# PF3D7_1328400 – DUF1279 domain-containing protein, Plasmodium falciparum

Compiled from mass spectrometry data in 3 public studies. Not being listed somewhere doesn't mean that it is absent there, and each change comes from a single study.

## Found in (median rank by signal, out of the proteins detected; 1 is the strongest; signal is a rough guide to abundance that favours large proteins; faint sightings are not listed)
gametocytes	no. 1200 of 4300 (1 study)
stage V gametocytes	no. 1300 of 2300 (1 study)
cultured cells	no. 1800 of 3800 (2 studies, 1600 to 2100)